Title: ahcY, Adenosylhomocysteinase, Pseudomonas aeruginosa

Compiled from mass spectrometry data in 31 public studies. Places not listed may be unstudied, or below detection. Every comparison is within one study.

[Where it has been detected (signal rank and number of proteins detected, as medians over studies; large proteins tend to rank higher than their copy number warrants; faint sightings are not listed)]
  pellicle biofilm | rank 46 of 1800 (1 study)
  cultured cells (Pseudomonas aeruginosa with Pseudomonas phage WCHPA-P1) | rank 82 of 3400 (1 study)
  cultured cells (Pseudomonas aeruginosa with Pseudomonas phage phiKZ) | rank 86 of 3000 (2 studies, 74 to 99)
  cultured cells | rank 87 of 2600 (21 studies, middle half 68 to 140)
  intracellular in epithelial cells (Pseudomonas aeruginosa with Homo sapiens) | rank 120 of 4200 (1 study)

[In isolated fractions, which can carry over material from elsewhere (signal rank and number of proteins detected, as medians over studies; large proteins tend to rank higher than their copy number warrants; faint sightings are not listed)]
  cultured cells, cell surface | rank 60 of 930 (1 study)
  cultured cells, soluble fraction | rank 110 of 2200 (1 study)
  cultured cells, membranes | rank 160 of 3600 (1 study)
  cultured cells, culture medium | rank 120 of 520 (2 studies, 110 to 130)
  cultured cells, extracellular vesicles | rank 250 of 1500 (2 studies, 140 to 350)

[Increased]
  nutrient-replete growth vs 48 h nitrogen starvation, in Pseudomonas aeruginosa UCBPP-PA14 cells in MOPS minimal medium: 2.6x (n=4)

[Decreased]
  SsoPox W263I lactonase vs inactive SsoPox 5A8, in Pseudomonas aeruginosa PA14 cultures: 1.7x (n=4)
  GcL lactonase vs inactive SsoPox 5A8, in Pseudomonas aeruginosa PA14 cultures: 2.9x (n=4)
  carbenicillin (4 h) vs untreated 4 h control, in Pseudomonas aeruginosa clinical isolate LESB58 grown in cation-adjusted Mueller-Hinton broth: 2.2x (n=4)
  oxaborole-resistant mutant 5 vs wild type, in Pseudomonas aeruginosa cultured in LB medium to early stationary phase: 1.6x (n=4)
  oxaborole-resistant mutant 7 vs wild type, in Pseudomonas aeruginosa cultured in LB medium to early stationary phase: 1.7x (n=4)
  oxaborole-resistant mutant 11 vs wild type, in Pseudomonas aeruginosa cultured in LB medium to early stationary phase: 1.6x (n=4)
  10 µM D3 vs DMSO, in Pseudomonas aeruginosa PAO1 cells: 1.8x (n=4)